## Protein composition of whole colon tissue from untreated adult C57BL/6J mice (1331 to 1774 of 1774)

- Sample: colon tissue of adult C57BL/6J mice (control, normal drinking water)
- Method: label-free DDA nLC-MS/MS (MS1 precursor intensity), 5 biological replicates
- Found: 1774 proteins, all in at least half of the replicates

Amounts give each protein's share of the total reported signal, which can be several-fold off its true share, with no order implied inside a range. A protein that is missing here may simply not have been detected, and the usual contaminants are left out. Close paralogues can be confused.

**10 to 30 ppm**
- Acin1, Apoptotic chromatin condensation inducer in the nucleus
- Acp5, Tartrate-resistant acid phosphatase type 5
- Acyp1, Acylphosphatase-1
- Ada, Adenosine deaminase
- Add3, Gamma-adducin
- Akap12, A-kinase anchor protein 12
- Akr1e2, 1,5-anhydro-D-fructose reductase
- Aldh16a1, Aldehyde dehydrogenase family 16 member A1
- Ank3, Ankyrin-3
- Ap1m2, AP-1 complex subunit mu-2
- Apip, Methylthioribulose-1-phosphate dehydratase
- Apmap, Adipocyte plasma membrane-associated protein
- Apoe, Apolipoprotein E
- Apoo, MICOS complex subunit Mic26
- Aprt, Adenine phosphoribosyltransferase
- Arfgap3, ADP-ribosylation factor GTPase-activating protein 3
- Arl1, ADP-ribosylation factor-like protein 1
- Arl8b, ADP-ribosylation factor-like protein 8B
- Arpin, Arpin
- Arrb1, Beta-arrestin-1
- Asl, Argininosuccinate lyase
- Asns, Asparagine synthetase [glutamine-hydrolyzing]
- Atp1a3, Sodium/potassium-transporting ATPase subunit alpha-3
- Atp6v1f, V-type proton ATPase subunit F
- Bag2, BAG family molecular chaperone regulator 2
- Bag3, BAG family molecular chaperone regulator 3
- Bin1, Myc box-dependent-interacting protein 1
- Bphl, Serine hydrolase BPHL
- Cad, Multifunctional protein CAD
- Calb2, Calretinin
- Casp3, Caspase-3
- Ccar2, Cell cycle and apoptosis regulator protein 2
- Ccdc47, PAT complex subunit CCDC47
- Cdk5rap3, CDK5 regulatory subunit-associated protein 3
- Cdv3, Protein CDV3
- Cel, Bile salt-activated lipase
- Cela3b, Chymotrypsin-like elastase family member 3B
- Cfh, Complement factor H
- Cgn, Cingulin
- Chd4, Chromodomain-helicase-DNA-binding protein 4
- Chgb, Secretogranin-1
- Clic5, Chloride intracellular channel protein 5
- Clu, Clusterin
- Col4a1, Collagen alpha-1(IV) chain
- Col4a2, Collagen alpha-2(IV) chain
- Cops2, COP9 signalosome complex subunit 2
- Cops3, COP9 signalosome complex subunit 3
- Cops5, COP9 signalosome complex subunit 5
- Coq9, Ubiquinone biosynthesis protein COQ9, mitochondrial
- Coro2a, Coronin-2A
- Cpa1, Carboxypeptidase A1
- Cpne1, Copine-1
- Cpsf6, Cleavage and polyadenylation specificity factor subunit 6
- Creld2, Protein disulfide isomerase Creld2
- Crkl, Crk-like protein
- Cryz, Quinone oxidoreductase
- Cse1l, Exportin-2
- Csrp2, Cysteine and glycine-rich protein 2
- Cstf2, Cleavage stimulation factor subunit 2
- Ctsl, Procathepsin L
- Cyfip2, Cytoplasmic FMR1-interacting protein 2
- Cyrib, CYFIP-related Rac1 interactor B
- Dctn4, Dynactin subunit 4
- Ddx19a, ATP-dependent RNA helicase DDX19A
- Ddx21, Nucleolar RNA helicase 2
- Dhrs1, Dehydrogenase/reductase SDR family member 1
- Dhx15, ATP-dependent RNA helicase DHX15
- Dlg1, Disks large homolog 1
- Dmd, Dystrophin
- Dnajc3, DnaJ homolog subfamily C member 3
- Dpy30, Protein dpy-30 homolog
- Efhd2, EF-hand domain-containing protein D2
- Ehhadh, Peroxisomal bifunctional enzyme
- Eif3k, Eukaryotic translation initiation factor 3 subunit K
- Emilin1, EMILIN-1
- Endod1, Endonuclease domain-containing 1 protein
- Entpd1, Ectonucleoside triphosphate diphosphohydrolase 1
- Eny2, Transcription and mRNA export factor ENY2
- Epb41l3, Band 4.1-like protein 3
- Erap1, Endoplasmic reticulum aminopeptidase 1
- F11r, Junctional adhesion molecule A
- F13a1, Coagulation factor XIII A chain
- Fam162a, Protein FAM162A
- Fam234a, Protein FAM234A
- Fblim1, Filamin-binding LIM protein 1
- Fech, Ferrochelatase, mitochondrial
- Fga, Fibrinogen alpha chain
- Fkbp3, Peptidyl-prolyl cis-trans isomerase FKBP3
- Flii, Protein flightless-1 homolog
- Flot1, Flotillin-1
- Flot2, Flotillin-2
- Fscn1, Fascin
- G3bp2, Ras GTPase-activating protein-binding protein 2
- Galnt7, N-acetylgalactosaminyltransferase 7
- Gcat, 2-amino-3-ketobutyrate coenzyme A ligase, mitochondrial
- Gcg, Pro-glucagon
- Gclm, Glutamate--cysteine ligase regulatory subunit
- Gdpd1, Lysophospholipase D GDPD1
- Gfap, Glial fibrillary acidic protein
- Gls, Glutaminase kidney isoform, mitochondrial
- Gmfb, Glia maturation factor beta
- Gna11, Guanine nucleotide-binding protein subunit alpha-11
- Gns, N-acetylglucosamine-6-sulfatase
- Grb2, Growth factor receptor-bound protein 2
- Grn, Progranulin
- Gsk3b, Glycogen synthase kinase-3 beta
- Gstt1, Glutathione S-transferase theta-1
- Gstt2, Glutathione S-transferase theta-2
- H2-K1, H-2 class I histocompatibility antigen, K-B alpha chain
- Hcfc1, Host cell factor 1
- Hcls1, Hematopoietic lineage cell-specific protein
- Hdac2, Histone deacetylase 2
- Hgs, Hepatocyte growth factor-regulated tyrosine kinase substrate
- Hid1, Protein HID1
- Hmgcs2, Hydroxymethylglutaryl-CoA synthase, mitochondrial
- Hnrnpll, Heterogeneous nuclear ribonucleoprotein L-like
- Hsd17b12, Very-long-chain 3-oxoacyl-CoA reductase
- Ifi35, Interferon-induced 35 kDa protein homolog
- Igfbp7, Insulin-like growth factor-binding protein 7
- Ighg1, Ig gamma-1 chain C region, membrane-bound form
- Ighg2b, Immunoglobulin heavy constant gamma 2B
- Ilf3, Interleukin enhancer-binding factor 3
- Impdh2, Inosine-5'-monophosphate dehydrogenase 2
- Irag1, Inositol 1,4,5-triphosphate receptor associated 1
- Iscu, Iron-sulfur cluster assembly enzyme ISCU
- Isoc2a, Isochorismatase domain-containing protein 2A
- Itih1, Inter-alpha-trypsin inhibitor heavy chain H1
- Itih5, Inter-alpha-trypsin inhibitor heavy chain H5
- Jchain, Immunoglobulin J chain
- Jpt1, Jupiter microtubule associated homolog 1
- Klc4, Kinesin light chain 4
- Kpna3, Importin subunit alpha-4
- L1cam, Neural cell adhesion molecule L1
- Lad1, Ladinin-1
- Lama5, Laminin subunit alpha-5
- Lars1, Leucine--tRNA ligase, cytoplasmic
- Lbr, Delta(14)-sterol reductase LBR
- Lgmn, Legumain
- Lman2, Vesicular integral-membrane protein VIP36
- Lrba, Lipopolysaccharide-responsive and beige-like anchor protein
- Lrpap1, Alpha-2-macroglobulin receptor-associated protein
- Lrrfip1, Leucine-rich repeat flightless-interacting protein 1
- Lsm3, U6 snRNA-associated Sm-like protein LSm3
- Lsm4, U6 snRNA-associated Sm-like protein LSm4
- Lsp1, Lymphocyte-specific protein 1
- Ltbp4, Latent-transforming growth factor beta-binding protein 4
- Lxn, Latexin
- M6pr, Cation-dependent mannose-6-phosphate receptor
- Man2b2, Epididymis-specific alpha-mannosidase
- Marcks, Myristoylated alanine-rich C-kinase substrate
- Mesd, LRP chaperone MESD
- Metap2, Methionine aminopeptidase 2
- Mgst1, Microsomal glutathione S-transferase 1
- Mical1, [F-actin]-monooxygenase MICAL1
- Mix23, Protein MIX23
- Mri1, Methylthioribose-1-phosphate isomerase
- Mrpl28, Large ribosomal subunit protein bL28m
- Mrpl43, Large ribosomal subunit protein mL43
- Msrb3, Methionine-R-sulfoxide reductase B3, mitochondrial
- Mup2, Major urinary protein 2
- Mvd, Diphosphomevalonate decarboxylase
- Myg1, MYG1 exonuclease
- Myof, Myoferlin
- Napg, Gamma-soluble NSF attachment protein
- Naprt, Nicotinate phosphoribosyltransferase
- Ndufb7, NADH dehydrogenase [ubiquinone] 1 beta subcomplex subunit 7
- Ndufc2, NADH dehydrogenase [ubiquinone] 1 subunit C2
- Nit1, Deaminated glutathione amidase
- Nln, Neurolysin, mitochondrial
- Nmral1, NmrA-like family domain-containing protein 1
- Nmt1, Glycylpeptide N-tetradecanoyltransferase 1
- Nop56, Nucleolar protein 56
- NP_032736
- Nqo2, Ribosyldihydronicotinamide dehydrogenase [quinone]
- Ociad2, OCIA domain-containing protein 2
- Opa1, Dynamin-like GTPase OPA1, mitochondrial
- Oxsm, 3-oxoacyl-[acyl-carrier-protein] synthase, mitochondrial
- Oxsr1, Serine/threonine-protein kinase OSR1
- P01864, Ig gamma-2A chain C region secreted form
- Parp1, Poly [ADP-ribose] polymerase 1
- Pawr, PRKC apoptosis WT1 regulator protein
- Pbld2, Phenazine biosynthesis-like domain-containing protein 2
- Pdcd6, Programmed cell death protein 6
- Pdia2, Protein disulfide-isomerase A2
- Pdzd11, PDZ domain-containing protein 11
- Phpt1, 14 kDa phosphohistidine phosphatase
- Picalm, Phosphatidylinositol-binding clathrin assembly protein
- Pin1, Peptidyl-prolyl cis-trans isomerase NIMA-interacting 1
- Pmpca, Mitochondrial-processing peptidase subunit alpha
- Pmpcb, Mitochondrial-processing peptidase subunit beta
- Pnlip, Pancreatic triacylglycerol lipase
- Pnliprp2, Pancreatic lipase-related protein 2
- Pof1b, Protein POF1B
- Ppm1a, Protein phosphatase 1A
- Ppp1r2, Protein phosphatase inhibitor 2
- Ppp2r2a, Serine/threonine-protein phosphatase 2A 55 kDa regulatory subunit B alpha isoform
- Ppp3ca, Protein phosphatase 3 catalytic subunit alpha
- Ppt1, Palmitoyl-protein thioesterase 1
- Prkcd, Protein kinase C delta type
- Psmb10, Proteasome subunit beta type-10
- Psmd3, 26S proteasome non-ATPase regulatory subunit 3
- Psme3, Proteasome activator complex subunit 3
- Ptgis, Prostacyclin synthase
- Ptp4a1, Protein tyrosine phosphatase type IVA 1
- Ptpn6, Tyrosine-protein phosphatase non-receptor type 6
- Ptprc, Receptor-type tyrosine-protein phosphatase C
- Ptrh2, Peptidyl-tRNA hydrolase 2, mitochondrial
- Pts, 6-pyruvoyl tetrahydrobiopterin synthase
- Pycr2, Pyrroline-5-carboxylate reductase 2
- Pyy, Peptide YY
- Rab18, Ras-related protein Rab-18
- Rab21, Ras-related protein Rab-21
- Rab35, Ras-related protein Rab-35
- Rbbp7, Histone-binding protein RBBP7
- Rbm14, RNA-binding protein 14
- Rcn3, Reticulocalbin-3
- Rhog, Rho-related GTP-binding protein RhoG
- Rida, 2-iminobutanoate/2-iminopropanoate deaminase
- Rnps1, RNA-binding protein with serine-rich domain 1
- Rock2, Rho-associated protein kinase 2
- Rpia, Ribose-5-phosphate isomerase
- Rpl13a, Large ribosomal subunit protein uL13
- Rpl15, Large ribosomal subunit protein eL15
- Rpl18a, Large ribosomal subunit protein eL20
- Rpl19, Large ribosomal subunit protein eL19
- Rpl22l1, Ribosomal protein eL22-like 1
- S100a4, Protein S100-A4
- Sacm1l, Phosphatidylinositol-3-phosphatase SAC1
- Safb, Scaffold attachment factor B1
- Sar1b, Small COPII coat GTPase SAR1B
- Scarb2, Lysosome membrane protein 2
- Sec23a, Protein transport protein Sec23A
- Sec23b, Protein transport protein Sec23B
- Septin8, Septin-8
- Serbp1, SERPINE1 mRNA-binding protein 1
- Serhl, Serine hydrolase-like protein
- Serpina1e, Alpha-1-antitrypsin 1-5
- Sf3a3, Splicing factor 3A subunit 3
- Sf3b1, Splicing factor 3B subunit 1
- Sf3b6, Splicing factor 3B subunit 6
- Slc25a1, Tricarboxylate transport protein, mitochondrial
- Slc25a10, Mitochondrial dicarboxylate carrier
- Slc25a20, Mitochondrial carnitine/acylcarnitine carrier protein
- Slc26a2, Sulfate transporter
- Slc3a2, Amino acid transporter heavy chain SLC3A2
- Slc44a1, Choline transporter-like protein 1
- Smarcc2, SWI/SNF complex subunit SMARCC2
- Smc1a, Structural maintenance of chromosomes protein 1A
- Smpdl3a, Cyclic GMP-AMP phosphodiesterase SMPDL3A
- Smu1, WD40 repeat-containing protein SMU1
- Snap23, Synaptosomal-associated protein 23
- Snrnp200, U5 small nuclear ribonucleoprotein 200 kDa helicase
- Snrpa, U1 small nuclear ribonucleoprotein A
- Spcs2, Signal peptidase complex subunit 2
- Srm, Spermidine synthase
- Srrm2, Serine/arginine repetitive matrix protein 2
- Srrt, Serrate RNA effector molecule homolog
- Srsf10, Serine/arginine-rich splicing factor 10
- Ssrp1, FACT complex subunit SSRP1
- St3gal6, Type 2 lactosamine alpha-2,3-sialyltransferase
- Stat3, Signal transducer and activator of transcription 3
- Stt3a, Dolichyl-diphosphooligosaccharide--protein glycosyltransferase subunit STT3A
- Stx12, Syntaxin-12
- Stx7, Syntaxin-7
- Stxbp1, Syntaxin-binding protein 1
- Stxbp3, Syntaxin-binding protein 3
- Sumo1, Small ubiquitin-related modifier 1
- Sun2, SUN domain-containing protein 2
- Synm, Synemin
- Tapbp, Tapasin
- Tfam, Transcription factor A, mitochondrial
- Thrap3, Thyroid hormone receptor-associated protein 3
- Tjp1, Tight junction protein 1
- Tm9sf3, Transmembrane 9 superfamily member 3
- Tm9sf4, Transmembrane 9 superfamily member 4
- Tmed9, Transmembrane emp24 domain-containing protein 9
- Tmx1, Thioredoxin-related transmembrane protein 1
- Tnks1bp1, 182 kDa tankyrase-1-binding protein
- Tollip, Toll-interacting protein
- Tomm22, Mitochondrial import receptor subunit TOM22 homolog
- Tpr, Nucleoprotein TPR
- Tra2a, Transformer-2 protein homolog alpha
- Trmt112, Multifunctional methyltransferase subunit TRM112-like protein
- Tubb3, Tubulin beta-3 chain
- Uap1l1, UDP-N-acetylhexosamine pyrophosphorylase-like protein 1
- Uba2, SUMO-activating enzyme subunit 2
- Uba5, Ubiquitin-like modifier-activating enzyme 5
- Ube2v2, Ubiquitin-conjugating enzyme E2 variant 2
- Ubqln2, Ubiquilin-2
- Ubxn1, UBX domain-containing protein 1
- Unc45a, Protein unc-45 homolog A
- Upp1, Uridine phosphorylase 1
- Vamp3, Vesicle-associated membrane protein 3
- Vps36, Vacuolar protein-sorting-associated protein 36
- Vwa8, von Willebrand factor A domain-containing protein 8
- Xpo1, Exportin-1
- Ybx3, Y-box-binding protein 3

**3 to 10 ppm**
- Abcf1, ATP-binding cassette sub-family F member 1
- Actbl2, Beta-actin-like protein 2
- Actg2, Actin, gamma-enteric smooth muscle
- Adam10, Disintegrin and metalloproteinase domain-containing protein 10
- Adsl, Adenylosuccinate lyase
- Amdhd2, N-acetylglucosamine-6-phosphate deacetylase
- Atp2a1, Sarcoplasmic/endoplasmic reticulum calcium ATPase 1
- B3gnt7, UDP-GlcNAc:betaGal beta-1,3-N-acetylglucosaminyltransferase 7
- Bcl2l14, Apoptosis facilitator Bcl-2-like protein 14
- Brox, BRO1 domain-containing protein BROX
- Camp, Cathelicidin antimicrobial peptide
- Capn13, Calpain-13
- Cast, Calpastatin
- Cbs, Cystathionine beta-synthase
- Cd74, H-2 class II histocompatibility antigen gamma chain
- Cdc42bpb, Serine/threonine-protein kinase MRCK beta
- Cdhr5, Cadherin-related family member 5
- Celf2, CUGBP Elav-like family member 2
- Cfb, Complement factor B
- Cfdp1, Craniofacial development protein 1
- Clps, Colipase
- Commd3, COMM domain-containing protein 3
- Copg2, Coatomer subunit gamma-2
- Coro7, Coronin-7
- Csk, Tyrosine-protein kinase CSK
- Dab2, Disabled homolog 2
- Ddah1, N(G),N(G)-dimethylarginine dimethylaminohydrolase 1
- Ddx46, Probable ATP-dependent RNA helicase DDX46
- Ddx6, Probable ATP-dependent RNA helicase DDX6
- Eml1, Echinoderm microtubule-associated protein-like 1
- Eps8l2, Epidermal growth factor receptor kinase substrate 8-like protein 2
- Ero1a, ERO1-like protein alpha
- Erp27, Endoplasmic reticulum resident protein 27
- Exoc8, Exocyst complex component 8
- Fam136a, Protein FAM136A
- Gatm, Glycine amidinotransferase, mitochondrial
- Ggt1, Glutathione hydrolase 1 proenzyme
- Gimap4, GTPase IMAP family member 4
- Gmpr, GMP reductase 1
- Gsdmd, Gasdermin-D
- Hp, Haptoglobin
- Ifi211, Interferon-activable protein 211
- Ifitm3, Interferon-induced transmembrane protein 3
- Igkv9-120, Immunoglobulin kappa chain variable 9-120
- Iglc2, Ig lambda-2 chain C region
- Irgm1, Immunity-related GTPase family M protein 1
- Itgb2, Integrin beta-2
- Itih3, Inter-alpha-trypsin inhibitor heavy chain H3
- Itih4, Inter alpha-trypsin inhibitor, heavy chain 4
- Jpt2, Jupiter microtubule associated homolog 2
- Lactb2, Endoribonuclease LACTB2
- Larp1, La-related protein 1
- Lyz2, Lysozyme C-2
- Mcm2, DNA replication licensing factor MCM2
- Mecp2, Methyl-CpG-binding protein 2
- Mlec, Malectin
- Mup17, Major urinary protein 17
- Mzb1, Marginal zone B- and B1-cell-specific protein
- Nmi, N-myc-interactor
- Nomo1, BOS complex subunit NOMO1
- NP_032121, GeneID:14467 Nipsnap2
- Nudt5, ADP-sugar pyrophosphatase
- Nup62, Nuclear pore glycoprotein p62
- P01631, Ig kappa chain V-II region 26-10
- P01638, Ig kappa chain V-V region L6
- Pakap, PALM2-AKAP2 fusion protein
- Pcyox1, Prenylcysteine oxidase 1
- Pdap1, 28 kDa heat- and acid-stable phosphoprotein
- Pepd, Xaa-Pro dipeptidase
- Pfdn5, Prefoldin subunit 5
- Pld4, 5'-3' exonuclease PLD4
- Plg, Plasminogen
- Plin1, Perilipin-1
- Pls3, Plastin-3
- Pml, Protein PML
- Poglut3, Protein O-glucosyltransferase 3
- Prkaa1, 5'-AMP-activated protein kinase catalytic subunit alpha-1
- Prkag1, 5'-AMP-activated protein kinase subunit gamma-1
- Prpf8, Pre-mRNA-processing-splicing factor 8
- Psat1, Phosphoserine aminotransferase
- Psip1, PC4 and SFRS1-interacting protein
- Psmd10, 26S proteasome non-ATPase regulatory subunit 10
- Psmd12, 26S proteasome non-ATPase regulatory subunit 12
- Ptgs1, Prostaglandin G/H synthase 1
- Rac2, Ras-related C3 botulinum toxin substrate 2
- Ranbp2, E3 SUMO-protein ligase RanBP2
- Ranbp3, Ran-binding protein 3
- Retnlg, Resistin-like gamma
- Rnase1, Ribonuclease pancreatic
- Rnaset2a/Rnaset2b, Ribonuclease T2-A
- S100a8, Protein S100-A8
- Saa1, Serum amyloid A-1 protein
- Scamp1, Secretory carrier-associated membrane protein 1
- Scg2, Secretogranin-2
- Scpep1, Retinoid-inducible serine carboxypeptidase
- Serpini2, Serpin I2
- Sf3a2, Splicing factor 3A subunit 2
- Sirt2, NAD-dependent protein deacetylase sirtuin-2
- Smarca5, SWI/SNF-related matrix-associated actin-dependent regulator of chromatin subfamily A member 5
- Sntb1, Beta-1-syntrophin
- Srp54, Signal recognition particle subunit SRP54
- Srpra, Signal recognition particle receptor subunit alpha
- Ssbp1, Single-stranded DNA-binding protein, mitochondrial
- Stk4, Serine/threonine-protein kinase 4
- Strn, Striatin
- Sugt1, Protein SGT1 homolog
- Svs3a, Seminal vesicle secretory protein 3A
- Svs5, Seminal vesicle secretory protein 5
- Taok3, Serine/threonine-protein kinase TAO3
- Tmed4, Transmembrane emp24 domain-containing protein 4
- Tmt1b, Thiol S-methyltransferase TMT1B
- Tom1, Target of Myb1 membrane trafficking protein
- Trim25, E3 ubiquitin/ISG15 ligase TRIM25
- Tsnax, Translin-associated protein X
- Tubb4a, Tubulin beta-4A chain
- Twf2, Twinfilin-2
- Xdh, Xanthine dehydrogenase/oxidase

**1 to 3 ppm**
- Abcd3, ATP-binding cassette sub-family D member 3
- Agrn, Agrin
- Aldh1a7, Aldehyde dehydrogenase, cytosolic 1
- Ankfy1, Rabankyrin-5
- Ces2e, Pyrethroid hydrolase Ces2e
- Ero1b, ERO1-like protein beta
- Htatsf1, 17S U2 SnRNP complex component HTATSF1
- Iigp1, Interferon-inducible GTPase 1
- Il16, Pro-interleukin-16
- Mars1, Methionine--tRNA ligase, cytoplasmic
- Mta2, Metastasis-associated protein MTA2
- Mybbp1a, Myb-binding protein 1A
- NP_112419
- Orm1, Alpha-1-acid glycoprotein 1
- Pate4, Prostate and testis expressed protein 4
- Pkp3, Plakophilin-3
- Psmb9, Proteasome subunit beta type-9
- Pycr1, Pyrroline-5-carboxylate reductase 1, mitochondrial
- Reg1, Lithostathine-1
- Skic8, Superkiller complex protein 8
- Snrpf, Small nuclear ribonucleoprotein F
- Son, Protein SON
- Spint2, Kunitz-type protease inhibitor 2
- Srprb, Signal recognition particle receptor subunit beta
- Syk, Tyrosine-protein kinase SYK
- Tap2, Antigen peptide transporter 2
- Tln2, Talin-2
- Vps13c, Intermembrane lipid transfer protein VPS13C

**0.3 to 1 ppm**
- Coasy, Bifunctional coenzyme A synthase
- Ngp, Neutrophilic granule protein